Homo sapiens SANT and BTB domain regulator of class switch recombination (SANBR)

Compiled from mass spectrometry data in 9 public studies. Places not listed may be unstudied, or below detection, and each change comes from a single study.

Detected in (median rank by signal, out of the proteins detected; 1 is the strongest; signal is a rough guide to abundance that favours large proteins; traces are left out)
prostate tumor xenograft | rank 300 of 1500 (1 study)
blastocyst | rank 3700 of 5800 (1 study)
prefrontal cortex | rank 4600 of 8500 (1 study)
2-cell embryo | rank 3900 of 6100 (1 study)
iPSC-derived dopaminergic neurons | rank 5700 of 8800 (1 study)

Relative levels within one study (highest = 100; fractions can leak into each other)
MDA-MB-468 cells 100, BT-549 cells 74, HCC2157 cells 73, HCC1599 cells 65, down to HCC1937 cells 55

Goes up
human iPSC-derived cells carrying doxycycline-inducible NGN2, cultured feeder-free; day 7 of neuronal induction vs undifferentiated iPSCs: 6× (n=3)
human iPSC-derived cells carrying doxycycline-inducible NGN2, cultured feeder-free; day 14 of neuronal induction vs undifferentiated iPSCs: 8.1× (n=3)
human KOLF2.1J iPSCs differentiated into neurons in culture; day 10 of neuronal differentiation vs undifferentiated iPSCs: 5.4× (n=5)
human KOLF2.1J iPSCs differentiated into neurons in culture; day 14 of neuronal differentiation vs undifferentiated iPSCs: 6.9× (n=5)
human KOLF2.1J iPSCs differentiated into neurons in culture; day 21 of neuronal differentiation vs undifferentiated iPSCs: 8.5× (n=5)
human KOLF2.1J iPSCs differentiated into neurons in culture; day 28 of neuronal differentiation vs undifferentiated iPSCs: 6.7× (n=5)

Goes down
proliferative early-passage human IMR90 lung fibroblasts; DMAG-17 (3 days) vs untreated: quantified only in untreated (n=3)

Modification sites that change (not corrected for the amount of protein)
S600 phosphorylation (Q6NSI8): human HaCaT cells; 10% serum (10 min) vs untreated: 11× lower (n=4)